## CELE_F14B8.5 Protein kinase domain-containing protein, Caenorhabditis elegans

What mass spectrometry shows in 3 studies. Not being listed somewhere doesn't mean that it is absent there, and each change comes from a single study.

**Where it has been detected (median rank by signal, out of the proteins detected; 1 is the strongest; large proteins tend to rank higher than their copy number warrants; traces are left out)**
- whole organism  #3300 of 5300 (1 study)

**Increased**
- insoluble protein aggregates from Caenorhabditis elegans | day 6 vs day 0, wild type | 2.2-fold (n=3)
- whole 4-day-old adult Caenorhabditis elegans EG1285 unc-47p::GFP GABAergic reporter worms | 200 µg/mL silica nanoparticles vs water mock control | 1.9-fold (n=6)